## CD630_21520 (Glutamyl-aminopeptidase, M42 family) in Clostridioides difficile [Q185U0]

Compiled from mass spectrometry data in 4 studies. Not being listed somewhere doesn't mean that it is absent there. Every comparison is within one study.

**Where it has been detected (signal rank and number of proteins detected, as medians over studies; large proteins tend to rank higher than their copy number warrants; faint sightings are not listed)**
* cultured cells | #470 of 1600 (3 studies, 340 to 580)
* cultured cells (Clostridioides difficile with Agathobacter rectalis) | #640 of 1700 (1 study)

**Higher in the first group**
* spores of Clostridioides difficile 630 vs vegetative cells of Clostridioides difficile 630 grown in culture; spores vs vegetative cells: 15x (n=3)

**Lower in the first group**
* Clostridioides difficile 630 grown anaerobically in mGAM medium; co-culture with Agathobacter rectalis vs mono-culture: 1.5x (n=4)